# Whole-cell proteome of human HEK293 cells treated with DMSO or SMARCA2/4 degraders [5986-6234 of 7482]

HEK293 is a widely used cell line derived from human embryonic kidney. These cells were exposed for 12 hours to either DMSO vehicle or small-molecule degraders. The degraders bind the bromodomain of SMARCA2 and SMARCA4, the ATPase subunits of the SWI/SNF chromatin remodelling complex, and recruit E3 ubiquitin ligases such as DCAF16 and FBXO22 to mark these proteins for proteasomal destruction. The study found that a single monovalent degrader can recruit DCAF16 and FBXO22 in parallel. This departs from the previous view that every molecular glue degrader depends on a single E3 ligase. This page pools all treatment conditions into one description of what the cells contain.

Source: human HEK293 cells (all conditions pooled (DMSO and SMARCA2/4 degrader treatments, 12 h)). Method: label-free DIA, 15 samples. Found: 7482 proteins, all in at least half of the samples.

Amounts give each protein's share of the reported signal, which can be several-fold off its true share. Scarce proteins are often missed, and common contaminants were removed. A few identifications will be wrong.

| Rank | Gene | Description | Amount (ppm) | Seen in |
| --- | --- | --- | --- | --- |
| 5986 | PLEKHG3 | Pleckstrin homology domain-containing family G member 3 | 10 | 15/15 |
| 5987 | HMG20B | SWI/SNF-related matrix-associated actin-dependent regulator of chromatin subfamily E member 1-related | 10 | 14/15 |
| 5988 | DAAM1 | Disheveled-associated activator of morphogenesis 1 | 10 | 15/15 |
| 5989 | GIT2 | ARF GTPase-activating protein GIT2 | 10 | 14/15 |
| 5990 | ZNF227 | Zinc finger protein 227 | 10 | 13/15 |
| 5991 | TSPY2/TSPY3/TSPY4/… | Testis-specific Y-encoded protein 2 | 10 | 13/15 |
| 5992 | ZNF446 | Zinc finger protein 446 | 10 | 15/15 |
| 5993 | MTMR14 | Phosphatidylinositol-3,5-bisphosphate 3-phosphatase MTMR14 | 10 | 13/15 |
| 5994 | CHD9 | Chromodomain-helicase-DNA-binding protein 9 | 10 | 15/15 |
| 5995 | SETD7 | Histone-lysine N-methyltransferase SETD7 | 10 | 15/15 |
| 5996 | B4GALT5 | Beta-1,4-galactosyltransferase 5 | 10 | 14/15 |
| 5997 | UCKL1 | Uridine-cytidine kinase-like 1 | 10 | 15/15 |
| 5998 | CAPN7 | Calpain-7 | 10 | 15/15 |
| 5999 | ZBTB11 | Zinc finger and BTB domain-containing protein 11 | 10 | 15/15 |
| 6000 | HDAC3 | Histone deacetylase 3 | 10 | 15/15 |
| 6001 | MMS22L | Protein MMS22-like | 10 | 14/15 |
| 6002 | ANGEL2 | Protein angel homolog 2 | 10 | 15/15 |
| 6003 | CASP6 | Caspase-6 | 10 | 11/15 |
| 6004 | BLTP3A | Bridge-like lipid transfer protein family member 3A | 10 | 15/15 |
| 6005 | SLC67A1 | Solute carrier family 67 member A1 | 9.9 | 15/15 |
| 6006 | TJAP1 | Tight junction-associated protein 1 | 9.9 | 15/15 |
| 6007 | MED10 | Mediator of RNA polymerase II transcription subunit 10 | 9.9 | 12/15 |
| 6008 | SYTL5 | Synaptotagmin-like protein 5 | 9.9 | 15/15 |
| 6009 | SLX4 | Structure-specific endonuclease subunit SLX4 | 9.9 | 15/15 |
| 6010 | SCAI | Protein SCAI | 9.9 | 15/15 |
| 6011 | L3HYPDH | Trans-3-hydroxy-L-proline dehydratase | 9.9 | 15/15 |
| 6012 | DGLUCY | D-glutamate cyclase, mitochondrial | 9.9 | 15/15 |
| 6013 | GON4L | GON-4-like protein | 9.9 | 14/15 |
| 6014 | ZYG11B | Protein zyg-11 homolog B | 9.9 | 15/15 |
| 6015 | CACUL1 | CDK2-associated and cullin domain-containing protein 1 | 9.9 | 15/15 |
| 6016 | REEP2 | Receptor expression-enhancing protein 2 | 9.9 | 14/15 |
| 6017 | ATE1 | Arginyl-tRNA--protein transferase 1 | 9.9 | 14/15 |
| 6018 | RUFY2 | RUN and FYVE domain-containing protein 2 | 9.9 | 15/15 |
| 6019 | IL6ST | Interleukin-6 receptor subunit beta | 9.9 | 14/15 |
| 6020 | ESCO1 | N-acetyltransferase ESCO1 | 9.9 | 14/15 |
| 6021 | DCAF1 | DDB1- and CUL4-associated factor 1 | 9.9 | 14/15 |
| 6022 | GALT | Galactose-1-phosphate uridylyltransferase | 9.8 | 10/15 |
| 6023 | TGFBRAP1 | Transforming growth factor-beta receptor-associated protein 1 | 9.8 | 13/15 |
| 6024 | DRAM2 | DNA damage-regulated autophagy modulator protein 2 | 9.8 | 11/15 |
| 6025 | CCDC8 | Coiled-coil domain-containing protein 8 | 9.8 | 15/15 |
| 6026 | ZBTB9 | Zinc finger and BTB domain-containing protein 9 | 9.8 | 15/15 |
| 6027 | PLPP3 | Phospholipid phosphatase 3 | 9.8 | 11/15 |
| 6028 | NUB1 | NEDD8 ultimate buster 1 | 9.8 | 14/15 |
| 6029 | NFAT5 | Nuclear factor of activated T-cells 5 | 9.8 | 13/15 |
| 6030 | TAF10 | Transcription initiation factor TFIID subunit 10 | 9.8 | 11/15 |
| 6031 | TCF7L2 | Transcription factor 7-like 2 | 9.8 | 12/15 |
| 6032 | MFSD3 | Major facilitator superfamily domain-containing protein 3 | 9.8 | 11/15 |
| 6033 | MAPK13 | Mitogen-activated protein kinase 13 | 9.8 | 12/15 |
| 6034 | CRBN | Protein cereblon | 9.8 | 15/15 |
| 6035 | CRYZL1 | Quinone oxidoreductase-like protein 1 | 9.8 | 15/15 |
| 6036 | NHSL1 | NHS-like protein 1 | 9.7 | 15/15 |
| 6037 | ACTR5 | Actin-related protein 5 | 9.7 | 15/15 |
| 6038 | CDCA7 | Cell division cycle-associated protein 7 | 9.7 | 15/15 |
| 6039 | RASA1 | Ras GTPase-activating protein 1 | 9.7 | 13/15 |
| 6040 | DEPDC1B | DEP domain-containing protein 1B | 9.7 | 13/15 |
| 6041 | MFAP3 | Microfibril-associated glycoprotein 3 | 9.7 | 14/15 |
| 6042 | BRIP1 | Fanconi anemia group J protein | 9.7 | 15/15 |
| 6043 | DNAJC18 | DnaJ homolog subfamily C member 18 | 9.7 | 10/15 |
| 6044 | ANKH | Mineralization regulator ANKH | 9.7 | 15/15 |
| 6045 | TRIM13 | E3 ubiquitin-protein ligase TRIM13 | 9.7 | 14/15 |
| 6046 | CASP8 | Caspase-8 | 9.7 | 11/15 |
| 6047 | UBL3 | Ubiquitin-like protein 3 | 9.7 | 15/15 |
| 6048 | CDK10 | Cyclin-dependent kinase 10 | 9.7 | 12/15 |
| 6049 | KAT14 | Cysteine-rich protein 2-binding protein | 9.7 | 15/15 |
| 6050 | ZDHHC3 | Palmitoyltransferase ZDHHC3 | 9.7 | 15/15 |
| 6051 | OAS3 | 2'-5'-oligoadenylate synthase 3 | 9.7 | 14/15 |
| 6052 | BIRC2 | Baculoviral IAP repeat-containing protein 2 | 9.7 | 15/15 |
| 6053 | CPS1 | Carbamoyl-phosphate synthase [ammonia], mitochondrial | 9.7 | 14/15 |
| 6054 | MFSD12 | Major facilitator superfamily domain-containing protein 12 | 9.7 | 11/15 |
| 6055 | ENSEMBL:ENSBTAP00000038253 |  | 9.7 | 10/15 |
| 6056 | ZDBF2 | DBF4-type zinc finger-containing protein 2 | 9.6 | 15/15 |
| 6057 | MKRN1 | E3 ubiquitin-protein ligase makorin-1 | 9.6 | 13/15 |
| 6058 | TMEM263 | Transmembrane protein 263 | 9.6 | 12/15 |
| 6059 | MTRF1 | Peptide chain release factor 1, mitochondrial | 9.6 | 15/15 |
| 6060 | MGAT4B | Alpha-1,3-mannosyl-glycoprotein 4-beta-N-acetylglucosaminyltransferase B | 9.6 | 15/15 |
| 6061 | SBNO1 | Protein strawberry notch homolog 1 | 9.6 | 15/15 |
| 6062 | RLIG1 | RNA ligase 1 | 9.6 | 15/15 |
| 6063 | CCDC88A | Girdin | 9.6 | 15/15 |
| 6064 | HID1 | Protein HID1 | 9.6 | 15/15 |
| 6065 | FBXL18 | F-box/LRR-repeat protein 18 | 9.6 | 15/15 |
| 6066 | TFDP1 | Transcription factor Dp-1 | 9.6 | 15/15 |
| 6067 | ROBO1 | Roundabout homolog 1 | 9.6 | 15/15 |
| 6068 | RNF114 | E3 ubiquitin-protein ligase RNF114 | 9.6 | 15/15 |
| 6069 | TUBB3 | Tubulin beta-3 chain | 9.6 | 11/15 |
| 6070 | KDM5B | Lysine-specific demethylase 5B | 9.6 | 15/15 |
| 6071 | UTP23 | rRNA-processing protein UTP23 homolog | 9.6 | 14/15 |
| 6072 | SPRY4 | Protein sprouty homolog 4 | 9.6 | 15/15 |
| 6073 | DTL | Denticleless protein homolog | 9.6 | 15/15 |
| 6074 | NUFIP1 | FMR1-interacting protein NUFIP1 | 9.6 | 15/15 |
| 6075 | TCP11L1 | T-complex protein 11-like protein 1 | 9.6 | 12/15 |
| 6076 | SUCO | SUN domain-containing ossification factor | 9.5 | 15/15 |
| 6077 | PTK2 | Focal adhesion kinase 1 | 9.5 | 15/15 |
| 6078 | SLC46A1 | Proton-coupled folate transporter | 9.5 | 12/15 |
| 6079 | JPH1 | Junctophilin-1 | 9.5 | 15/15 |
| 6080 | RABEPK | Rab9 effector protein with kelch motifs | 9.5 | 14/15 |
| 6081 | PPP2R5A | Serine/threonine-protein phosphatase 2A 56 kDa regulatory subunit alpha isoform | 9.5 | 14/15 |
| 6082 | TBPL1 | TATA box-binding protein-like 1 | 9.5 | 15/15 |
| 6083 | FAM171A2 | Protein FAM171A2 | 9.5 | 15/15 |
| 6084 | PARD6G | Partitioning defective 6 homolog gamma | 9.5 | 11/15 |
| 6085 | IFT52 | Intraflagellar transport protein 52 homolog | 9.5 | 11/15 |
| 6086 | AGTPBP1 | Cytosolic carboxypeptidase 1 | 9.5 | 15/15 |
| 6087 | ANKMY2 | Ankyrin repeat and MYND domain-containing protein 2 | 9.5 | 15/15 |
| 6088 | TRIM3 | Tripartite motif-containing protein 3 | 9.4 | 14/15 |
| 6089 | EHBP1 | EH domain-binding protein 1 | 9.4 | 15/15 |
| 6090 | MRTFB | Myocardin-related transcription factor B | 9.4 | 14/15 |
| 6091 | ZNF516 | Zinc finger protein 516 | 9.4 | 15/15 |
| 6092 | FAM83D | Protein FAM83D | 9.4 | 13/15 |
| 6093 | HS6ST2 | Heparan-sulfate 6-O-sulfotransferase 2 | 9.4 | 15/15 |
| 6094 | SH3BGRL2 | SH3 domain-binding glutamic acid-rich-like protein 2 | 9.4 | 11/15 |
| 6095 | RFX5 | DNA-binding protein RFX5 | 9.4 | 15/15 |
| 6096 | VANGL2 | Vang-like protein 2 | 9.4 | 15/15 |
| 6097 | BORCS8 | BLOC-1-related complex subunit 8 | 9.4 | 12/15 |
| 6098 | PRXL2C | Peroxiredoxin-like 2C | 9.4 | 11/15 |
| 6099 | DAPK1 | Death-associated protein kinase 1 | 9.4 | 15/15 |
| 6100 | ETNK1 | Ethanolamine kinase 1 | 9.4 | 14/15 |
| 6101 | MTERF1 | Transcription termination factor 1, mitochondrial | 9.4 | 14/15 |
| 6102 | RNF170 | E3 ubiquitin-protein ligase RNF170 | 9.4 | 15/15 |
| 6103 | PHF12 | PHD finger protein 12 | 9.4 | 15/15 |
| 6104 | REEP1 | Receptor expression-enhancing protein 1 | 9.4 | 15/15 |
| 6105 | GUCY1B1 | Guanylate cyclase soluble subunit beta-1 | 9.3 | 12/15 |
| 6106 | MARK4 | MAP/microtubule affinity-regulating kinase 4 | 9.3 | 14/15 |
| 6107 | SENP2 | Sentrin-specific protease 2 | 9.3 | 14/15 |
| 6108 | ICE2 | Little elongation complex subunit 2 | 9.3 | 14/15 |
| 6109 | MOCS2 | Molybdopterin synthase catalytic subunit | 9.3 | 15/15 |
| 6110 | PTCD2 | Pentatricopeptide repeat-containing protein 2, mitochondrial | 9.3 | 13/15 |
| 6111 | KSR1 | Kinase suppressor of Ras 1 | 9.3 | 15/15 |
| 6112 | RABL2A/RABL2B | Rab-like protein 2A | 9.3 | 9/15 |
| 6113 | ARFGEF3 | Brefeldin A-inhibited guanine nucleotide-exchange protein 3 | 9.3 | 15/15 |
| 6114 | RNF14 | E3 ubiquitin-protein ligase RNF14 | 9.3 | 14/15 |
| 6115 | DNASE1L1 | Deoxyribonuclease-1-like 1 | 9.3 | 13/15 |
| 6116 | RSAD1 | Radical S-adenosyl methionine domain-containing protein 1, mitochondrial | 9.3 | 15/15 |
| 6117 | CHTF18 | Chromosome transmission fidelity protein 18 homolog | 9.3 | 15/15 |
| 6118 | GLMP | Glycosylated lysosomal membrane protein | 9.3 | 11/15 |
| 6119 | SPOP | Speckle-type POZ protein | 9.3 | 14/15 |
| 6120 | KIAA1549 | UPF0606 protein KIAA1549 | 9.3 | 15/15 |
| 6121 | CBX6 | Chromobox protein homolog 6 | 9.3 | 15/15 |
| 6122 | NFKB1 | Nuclear factor NF-kappa-B p105 subunit | 9.3 | 14/15 |
| 6123 | CDK5RAP2 | CDK5 regulatory subunit-associated protein 2 | 9.3 | 15/15 |
| 6124 | SPPL2B | Signal peptide peptidase-like 2B | 9.3 | 12/15 |
| 6125 | LGALSL | Galectin-related protein | 9.3 | 12/15 |
| 6126 | DVL3 | Segment polarity protein dishevelled homolog DVL-3 | 9.2 | 15/15 |
| 6127 | CHEK2 | Serine/threonine-protein kinase Chk2 | 9.2 | 14/15 |
| 6128 | TSEN34 | tRNA-splicing endonuclease subunit Sen34 | 9.2 | 14/15 |
| 6129 | TENT2 | Poly(A) RNA polymerase GLD2 | 9.2 | 12/15 |
| 6130 | GTF2E2 | Transcription initiation factor IIE subunit beta | 9.2 | 15/15 |
| 6131 | USP13 | Ubiquitin carboxyl-terminal hydrolase 13 | 9.2 | 14/15 |
| 6132 | LIN7B | Protein lin-7 homolog B | 9.2 | 14/15 |
| 6133 | SOX21 | Transcription factor SOX-21 | 9.2 | 8/15 |
| 6134 | MEGF9 | Multiple epidermal growth factor-like domains protein 9 | 9.2 | 15/15 |
| 6135 | EEPD1 | Endonuclease/exonuclease/phosphatase family domain-containing protein 1 | 9.2 | 15/15 |
| 6136 | AGO1 | Protein argonaute-1 | 9.2 | 15/15 |
| 6137 | CDR2 | Cerebellar degeneration-related protein 2 | 9.2 | 14/15 |
| 6138 | TMEM164 | Transmembrane protein 164 | 9.2 | 15/15 |
| 6139 | MT-ATP8 | ATP synthase F(0) complex subunit 8 | 9.2 | 15/15 |
| 6140 | AS3MT | Arsenite methyltransferase | 9.2 | 15/15 |
| 6141 | CHMP7 | Charged multivesicular body protein 7 | 9.2 | 14/15 |
| 6142 | GINM1 | Glycoprotein integral membrane protein 1 | 9.2 | 15/15 |
| 6143 | PI4KB | Phosphatidylinositol 4-kinase beta | 9.2 | 13/15 |
| 6144 | TMEM94 | Transmembrane protein 94 | 9.2 | 15/15 |
| 6145 | ESCO2 | N-acetyltransferase ESCO2 | 9.2 | 15/15 |
| 6146 | OMA1 | Metalloendopeptidase OMA1, mitochondrial | 9.1 | 15/15 |
| 6147 | SLC19A2 | Thiamine transporter 1 | 9.1 | 15/15 |
| 6148 | ARHGEF5 | Rho guanine nucleotide exchange factor 5 | 9.1 | 15/15 |
| 6149 | RAVER2 | Ribonucleoprotein PTB-binding 2 | 9.1 | 11/15 |
| 6150 | USP28 | Ubiquitin carboxyl-terminal hydrolase 28 | 9.1 | 15/15 |
| 6151 | CDC42EP4 | Cdc42 effector protein 4 | 9.1 | 15/15 |
| 6152 | CTU2 | Cytoplasmic tRNA 2-thiolation protein 2 | 9.1 | 15/15 |
| 6153 | EPM2AIP1 | EPM2A-interacting protein 1 | 9.1 | 14/15 |
| 6154 | MTFMT | Methionyl-tRNA formyltransferase, mitochondrial | 9.1 | 14/15 |
| 6155 | TK2 | Thymidine kinase 2, mitochondrial | 9.1 | 14/15 |
| 6156 | GALNT4 | Polypeptide N-acetylgalactosaminyltransferase 4 | 9.1 | 14/15 |
| 6157 | RLIM | E3 ubiquitin-protein ligase RLIM | 9.1 | 15/15 |
| 6158 | KIF1C | Kinesin-like protein KIF1C | 9.1 | 14/15 |
| 6159 | RTTN | Rotatin | 9.1 | 15/15 |
| 6160 | PCTP | Phosphatidylcholine transfer protein | 9.1 | 14/15 |
| 6161 | PPM1D | Protein phosphatase 1D | 9.1 | 15/15 |
| 6162 | INPP4A | Inositol polyphosphate-4-phosphatase type I A | 9.1 | 13/15 |
| 6163 | CHRNA5 | Neuronal acetylcholine receptor subunit alpha-5 | 9.1 | 10/15 |
| 6164 | CREBBP | CREB-binding protein | 9.1 | 15/15 |
| 6165 | LRSAM1 | E3 ubiquitin-protein ligase LRSAM1 | 9.1 | 14/15 |
| 6166 | ACSS1 | Acetyl-coenzyme A synthetase 2-like, mitochondrial | 9.1 | 14/15 |
| 6167 | FAM210B | Protein FAM210B, mitochondrial | 9 | 15/15 |
| 6168 | RNF26 | E3 ubiquitin-protein ligase RNF26 | 9 | 15/15 |
| 6169 | ULBP1 | UL16-binding protein 1 | 9 | 13/15 |
| 6170 | TBC1D4 | TBC1 domain family member 4 | 9 | 15/15 |
| 6171 | UST | Uronyl 2-sulfotransferase | 9 | 11/15 |
| 6172 | RUSC1 | AP-4 complex accessory subunit RUSC1 | 9 | 15/15 |
| 6173 | CIB1 | Calcium and integrin-binding protein 1 | 9 | 15/15 |
| 6174 | KCMF1 | E3 ubiquitin-protein ligase KCMF1 | 9 | 12/15 |
| 6175 | ALKBH7 | Alpha-ketoglutarate-dependent dioxygenase alkB homolog 7, mitochondrial | 9 | 12/15 |
| 6176 | STOML1 | Stomatin-like protein 1 | 9 | 12/15 |
| 6177 | MT-CO3 | Cytochrome c oxidase subunit 3 | 9 | 15/15 |
| 6178 | SIN3B | Paired amphipathic helix protein Sin3b | 9 | 15/15 |
| 6179 | GPSM1 | G-protein-signaling modulator 1 | 9 | 15/15 |
| 6180 | MB21D2 | Nucleotidyltransferase MB21D2 | 9 | 15/15 |
| 6181 | KHDC4 | KH homology domain-containing protein 4 | 9 | 15/15 |
| 6182 | MTRR | Methionine synthase reductase | 9 | 15/15 |
| 6183 | MARVELD2 | MARVEL domain-containing protein 2 | 9 | 15/15 |
| 6184 | BANP | Protein BANP | 9 | 15/15 |
| 6185 | ARSK | Arylsulfatase K | 9 | 13/15 |
| 6186 | DOCK6 | Dedicator of cytokinesis protein 6 | 9 | 15/15 |
| 6187 | SHPRH | E3 ubiquitin-protein ligase SHPRH | 9 | 15/15 |
| 6188 | FZD1 | Frizzled-1 | 8.9 | 13/15 |
| 6189 | C5orf22 | UPF0489 protein C5orf22 | 8.9 | 13/15 |
| 6190 | ZDHHC18 | Palmitoyltransferase ZDHHC18 | 8.9 | 15/15 |
| 6191 | TMOD2 | Tropomodulin-2 | 8.9 | 12/15 |
| 6192 | KANSL2 | KAT8 regulatory NSL complex subunit 2 | 8.9 | 15/15 |
| 6193 | SMPDL3A | Cyclic GMP-AMP phosphodiesterase SMPDL3A | 8.9 | 12/15 |
| 6194 | AP2S1 | AP-2 complex subunit sigma | 8.9 | 10/15 |
| 6195 | CRYBG1 | Beta/gamma crystallin domain-containing protein 1 | 8.9 | 15/15 |
| 6196 | BTBD9 | BTB/POZ domain-containing protein 9 | 8.9 | 14/15 |
| 6197 | PSMG3 | Proteasome assembly chaperone 3 | 8.9 | 10/15 |
| 6198 | HMGN3 | High mobility group nucleosome-binding domain-containing protein 3 | 8.9 | 15/15 |
| 6199 | ZNF574 | Zinc finger protein 574 | 8.9 | 14/15 |
| 6200 | UBN1 | Ubinuclein-1 | 8.9 | 15/15 |
| 6201 | PDE4DIP | Myomegalin | 8.9 | 15/15 |
| 6202 | CCDC106 | Coiled-coil domain-containing protein 106 | 8.9 | 8/15 |
| 6203 | PRDM10 | PR domain zinc finger protein 10 | 8.9 | 12/15 |
| 6204 | ZFP64 | Zinc finger protein 64 | 8.9 | 15/15 |
| 6205 | PRMT6 | Protein arginine N-methyltransferase 6 | 8.9 | 13/15 |
| 6206 | ACAP2 | Arf-GAP with coiled-coil, ANK repeat and PH domain-containing protein 2 | 8.9 | 14/15 |
| 6207 | PLEKHA8 | Pleckstrin homology domain-containing family A member 8 | 8.9 | 12/15 |
| 6208 | PTPRJ | Receptor-type tyrosine-protein phosphatase eta | 8.9 | 15/15 |
| 6209 | LRP6 | Low-density lipoprotein receptor-related protein 6 | 8.9 | 14/15 |
| 6210 | RIMOC1 | RAB7A-interacting MON1-CCZ1 complex subunit 1 | 8.9 | 12/15 |
| 6211 | BCL2L2 | Bcl-2-like protein 2 | 8.9 | 14/15 |
| 6212 | RPS6KA1 | Ribosomal protein S6 kinase alpha-1 | 8.9 | 15/15 |
| 6213 | HECTD4 | Probable E3 ubiquitin-protein ligase HECTD4 | 8.9 | 15/15 |
| 6214 | INSIG2 | Insulin-induced gene 2 protein | 8.8 | 15/15 |
| 6215 | ZFHX3 | Zinc finger homeobox protein 3 | 8.8 | 15/15 |
| 6216 | PROSER2 | Proline and serine-rich protein 2 | 8.8 | 15/15 |
| 6217 | TSEN15 | tRNA-splicing endonuclease subunit Sen15 | 8.8 | 15/15 |
| 6218 | METAP1D | Methionine aminopeptidase 1D, mitochondrial | 8.8 | 12/15 |
| 6219 | ONECUT3 | One cut domain family member 3 | 8.8 | 10/15 |
| 6220 | BAZ2B | Bromodomain adjacent to zinc finger domain protein 2B | 8.8 | 15/15 |
| 6221 | INTS15 | Integrator complex subunit 15 | 8.8 | 11/15 |
| 6222 | NIPAL1 | Magnesium transporter NIPA3 | 8.8 | 14/15 |
| 6223 | RGS10 | Regulator of G-protein signaling 10 | 8.7 | 15/15 |
| 6224 | DNMBP | Dynamin-binding protein | 8.7 | 15/15 |
| 6225 | TAF1C | TATA box-binding protein-associated factor RNA polymerase I subunit C | 8.7 | 15/15 |
| 6226 | POLR2J | DNA-directed RNA polymerase II subunit RPB11-a | 8.7 | 12/15 |
| 6227 | NDFIP2 | NEDD4 family-interacting protein 2 | 8.7 | 15/15 |
| 6228 | KDM3A | Lysine-specific demethylase 3A | 8.7 | 15/15 |
| 6229 | BPGM | Bisphosphoglycerate mutase | 8.7 | 15/15 |
| 6230 | CNOT6L | CCR4-NOT transcription complex subunit 6-like | 8.7 | 11/15 |
| 6231 | EPC1 | Enhancer of polycomb homolog 1 | 8.7 | 15/15 |
| 6232 | RASAL2 | Ras GTPase-activating protein nGAP | 8.7 | 15/15 |
| 6233 | HYCC1 | Hyccin | 8.7 | 15/15 |
| 6234 | VPS8 | Vacuolar protein sorting-associated protein 8 homolog | 8.7 | 15/15 |